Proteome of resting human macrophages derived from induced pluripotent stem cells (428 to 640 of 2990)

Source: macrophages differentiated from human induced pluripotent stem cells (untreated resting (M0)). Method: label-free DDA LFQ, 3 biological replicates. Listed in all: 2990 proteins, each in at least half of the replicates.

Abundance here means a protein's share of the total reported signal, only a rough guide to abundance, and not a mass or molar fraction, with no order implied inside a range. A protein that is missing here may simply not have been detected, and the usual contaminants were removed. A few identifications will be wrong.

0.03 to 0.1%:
Gene name,Description
ACAT2,"Acetyl-CoA acetyltransferase, cytosolic"
ALDH9A1,4-trimethylaminobutyraldehyde dehydrogenase
AP2A2,AP-2 complex subunit alpha-2
AP3B1,AP-3 complex subunit beta-1
ARCN1,Coatomer subunit delta
ARL8A,ADP-ribosylation factor-like protein 8A
ATIC,Bifunctional purine biosynthesis protein ATIC
ATP6AP1,V-type proton ATPase subunit S1
ATP6V0C,V-type proton ATPase proteolipid subunit
ATP6V1C1,V-type proton ATPase subunit C 1
CAB39,Calcium-binding protein 39
CDC37,Hsp90 co-chaperone Cdc37
CHMP4B,Charged multivesicular body protein 4b
COLGALT1,Procollagen galactosyltransferase 1
COPB1,Coatomer subunit beta
COPB2,Coatomer subunit beta'
COPG1,Coatomer subunit gamma-1
CPT2,"Carnitine O-palmitoyltransferase 2, mitochondrial"
CYB5R3,NADH-cytochrome b5 reductase 3
CYCS,Cytochrome c
CYRIB,CYFIP-related Rac1 interactor B
DBNL,Drebrin-like protein
DPP7,Dipeptidyl peptidase 2
DYSF,Dysferlin
ECH1,"Delta(3,5)-Delta(2,4)-dienoyl-CoA isomerase, mitochondrial"
ERP44,Endoplasmic reticulum resident protein 44
ETFB,Electron transfer flavoprotein subunit beta
FUS,RNA-binding protein FUS
GLB1,Beta-galactosidase
GLOD4,Glyoxalase domain-containing protein 4
GPD2,"Glycerol-3-phosphate dehydrogenase, mitochondrial"
GRB2,Growth factor receptor-bound protein 2
H2AZ2/H2AZ1,Histone H2A.V
H6PD,GDH/6PGL endoplasmic bifunctional protein
HDGF,Hepatoma-derived growth factor
HDLBP,Vigilin
HK3,Hexokinase-3
IARS1,"Isoleucine--tRNA ligase, cytoplasmic"
IARS2,"Isoleucine--tRNA ligase, mitochondrial"
IL4I1,L-amino-acid oxidase
ILF2,Interleukin enhancer-binding factor 2
ILK,Scaffold protein ILK
KRT18,"Keratin, type I cytoskeletal 18"
LACTB,"Serine beta-lactamase-like protein LACTB, mitochondrial"
LAMP2,Lysosome-associated membrane glycoprotein 2
LAMTOR1,Ragulator complex protein LAMTOR1
LGALS3,Galectin-3
LTA4H,Leukotriene A-4 hydrolase
M6PR,Cation-dependent mannose-6-phosphate receptor
MANBA,Beta-mannosidase
MAP4,Microtubule-associated protein 4
MAPK1,Mitogen-activated protein kinase 1
MAPRE1,Microtubule-associated protein RP/EB family member 1
MATR3,Matrin-3
ME2,"NAD-dependent malic enzyme, mitochondrial"
MESD,LRP chaperone MESD
MTCH2,Mitochondrial carrier homolog 2
MVP,Major vault protein
MYO1F,Unconventional myosin-If
NAMPT,Nicotinamide phosphoribosyltransferase
NAP1L1,Nucleosome assembly protein 1-like 1
NONO,Non-POU domain-containing octamer-binding protein
P2RX4,P2X purinoceptor 4
PCYOX1,Prenylcysteine oxidase 1
PDHA1,"Pyruvate dehydrogenase E1 component subunit alpha, somatic form, mitochondrial"
PFKP,"ATP-dependent 6-phosphofructokinase, platelet type"
PLBD2,Putative phospholipase B-like 2
PLCB2,"1-phosphatidylinositol 4,5-bisphosphate phosphodiesterase beta-2"
PLIN2,Perilipin-2
PRCP,Lysosomal Pro-X carboxypeptidase
PRDX2,Peroxiredoxin-2
PRPS1,Ribose-phosphate pyrophosphokinase 1
PSMA5,Proteasome subunit alpha type-5
PSMA6,Proteasome subunit alpha type-6
PSMA7,Proteasome subunit alpha type-7
PSMC2,26S proteasome regulatory subunit 7
PSMC5,26S proteasome regulatory subunit 8
PSMD1,26S proteasome non-ATPase regulatory subunit 1
PSMD11,26S proteasome non-ATPase regulatory subunit 11
PSMD2,26S proteasome non-ATPase regulatory subunit 2
PSMD3,26S proteasome non-ATPase regulatory subunit 3
QPRT,Nicotinate-nucleotide pyrophosphorylase [carboxylating]
RAB10,Ras-related protein Rab-10
RAB14,Ras-related protein Rab-14
RAB2A,Ras-related protein Rab-2A
RAB4A,Ras-related protein Rab-4A
RAP2B,Ras-related protein Rap-2b
RHOA,Transforming protein RhoA
RPL13A,Large ribosomal subunit protein uL13
RPL15,Large ribosomal subunit protein eL15
RPL17,Large ribosomal subunit protein uL22
RPL18A,Large ribosomal subunit protein eL20
RPL19,Large ribosomal subunit protein eL19
RPL22,Large ribosomal subunit protein eL22
RPL28,Large ribosomal subunit protein eL28
RPL35,Large ribosomal subunit protein uL29
RPS17,Small ribosomal subunit protein eS17
RPS23,Small ribosomal subunit protein uS12
RPS5,Small ribosomal subunit protein uS7
SCP2,Sterol carrier protein 2
SEPTIN7,Septin-7
SH3BGRL,Adapter SH3BGRL
SOD1,Superoxide dismutase [Cu-Zn]
ST13,Hsc70-interacting protein
TMED10,Transmembrane emp24 domain-containing protein 10
TPP1,Tripeptidyl-peptidase 1
TRIM28,Transcription intermediary factor 1-beta
UGGT1,UDP-glucose:glycoprotein glucosyltransferase 1
UGP2,UTP--glucose-1-phosphate uridylyltransferase
USO1,General vesicular transport factor p115
VPS26A,Vacuolar protein sorting-associated protein 26A
VPS29,Vacuolar protein sorting-associated protein 29
YARS1,"Tyrosine--tRNA ligase, cytoplasmic"
YBX1,Y-box-binding protein 1
YWHAQ,14-3-3 protein theta

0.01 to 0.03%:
Gene,Protein name
ACOT1/ACOT2,Acyl-coenzyme A thioesterase 1
ACP2,Lysosomal acid phosphatase
ACP5,Tartrate-resistant acid phosphatase type 5
ADH5,Alcohol dehydrogenase class-3
ALDOC,Fructose-bisphosphate aldolase C
ARPC1B,Actin-related protein 2/3 complex subunit 1B
BSG,Basigin
C1QBP,"Complement component 1 Q subcomponent-binding protein, mitochondrial"
CALM3/CALM2/CALM1,Calmodulin-3
CDC42,Cell division control protein 42 homolog
CHIT1,Chitotriosidase-1
DCTN1,Dynactin subunit 1
DCTN2,Dynactin subunit 2
DDB1,DNA damage-binding protein 1
DDOST,Dolichyl-diphosphooligosaccharide--protein glycosyltransferase 48 kDa subunit
DOCK2,Dedicator of cytokinesis protein 2
DPP3,Dipeptidyl peptidase 3
EEA1,Early endosome antigen 1
EIF2S1,Eukaryotic translation initiation factor 2 subunit 1
EIF2S3/EIF2S3B,Eukaryotic translation initiation factor 2 subunit 3
EIF3B,Eukaryotic translation initiation factor 3 subunit B
EIF3C,Eukaryotic translation initiation factor 3 subunit C
EIF4A3,Eukaryotic initiation factor 4A-III
EIF4E,Eukaryotic translation initiation factor 4E
EPB41L2,Band 4.1-like protein 2
ERLIN2,Erlin-2
ERO1A,ERO1-like protein alpha
ESYT1,Extended synaptotagmin-1
ETHE1,"Persulfide dioxygenase ETHE1, mitochondrial"
GARS1,Glycine--tRNA ligase
HNRNPUL2,Heterogeneous nuclear ribonucleoprotein U-like protein 2
IGF2BP3,Insulin-like growth factor 2 mRNA-binding protein 3
IMPDH2,Inosine-5'-monophosphate dehydrogenase 2
IVD,"Isovaleryl-CoA dehydrogenase, mitochondrial"
KIF5B,Kinesin-1 heavy chain
KRT19,"Keratin, type I cytoskeletal 19"
LIMS1,LIM and senescent cell antigen-like-containing domain protein 1
LPCAT2,Lysophosphatidylcholine acyltransferase 2
MAT2A,S-adenosylmethionine synthase isoform type-2
MICAL1,[F-actin]-monooxygenase MICAL1
MTDH,Protein LYRIC
MYO9B,Unconventional myosin-IXb
OSTF1,Osteoclast-stimulating factor 1
PDHB,"Pyruvate dehydrogenase E1 component subunit beta, mitochondrial"
PLEK,Pleckstrin
PPA2,"Inorganic pyrophosphatase 2, mitochondrial"
PPP1CA,Serine/threonine-protein phosphatase PP1-alpha catalytic subunit
PRKAR1A,cAMP-dependent protein kinase type I-alpha regulatory subunit
PRPF8,Pre-mRNA-processing-splicing factor 8
PSAP,Prosaposin
PSMA3,Proteasome subunit alpha type-3
PSMA4,Proteasome subunit alpha type-4
PSMB1,Proteasome subunit beta type-1
PSMC3,26S proteasome regulatory subunit 6A
PSMD6,26S proteasome non-ATPase regulatory subunit 6
PYGB,"Glycogen phosphorylase, brain form"
QARS1,Glutamine--tRNA ligase
RAD23B,UV excision repair protein RAD23 homolog B
RALY,RNA-binding protein Raly
RANBP1,Ran-specific GTPase-activating protein
RARS1,"Arginine--tRNA ligase, cytoplasmic"
REEP5,Receptor expression-enhancing protein 5
RHOG,Rho-related GTP-binding protein RhoG
RNF213,E3 ubiquitin-protein ligase RNF213
RNH1,Ribonuclease inhibitor
RPL10,Large ribosomal subunit protein uL16
RPL24,Large ribosomal subunit protein eL24
RPL31,Large ribosomal subunit protein eL31
RPL32,Large ribosomal subunit protein eL32
RPL34,Large ribosomal subunit protein eL34
RPS10/RPS10P5,Small ribosomal subunit protein eS10
RPS15A,Small ribosomal subunit protein uS8
RSU1,Ras suppressor protein 1
SARS1,"Serine--tRNA ligase, cytoplasmic"
SDHA,"Succinate dehydrogenase [ubiquinone] flavoprotein subunit, mitochondrial"
SEPTIN11,Septin-11
SLC25A1,"Tricarboxylate transport protein, mitochondrial"
SLC25A11,Mitochondrial 2-oxoglutarate/malate carrier protein
SLC3A2,Amino acid transporter heavy chain SLC3A2
SNRNP200,U5 small nuclear ribonucleoprotein 200 kDa helicase
SNX3,Sorting nexin-3
SNX5,Sorting nexin-5
SPTAN1,"Spectrin alpha chain, non-erythrocytic 1"
SRSF1,Serine/arginine-rich splicing factor 1
SRSF2,Serine/arginine-rich splicing factor 2
SSBP1,"Single-stranded DNA-binding protein, mitochondrial"
STAT1,Signal transducer and activator of transcription 1-alpha/beta
STX7,Syntaxin-7
STXBP2,Syntaxin-binding protein 2
SYNCRIP,Heterogeneous nuclear ribonucleoprotein Q
TNS3,Tensin-3
TOM1,Target of Myb1 membrane trafficking protein
TRPV2,Transient receptor potential cation channel subfamily V member 2
TYMP,Thymidine phosphorylase
UBE2N/UBE2NL,Ubiquitin-conjugating enzyme E2 N
VPS13C,Intermembrane lipid transfer protein VPS13C
WDFY4,WD repeat- and FYVE domain-containing protein 4
XPO1,Exportin-1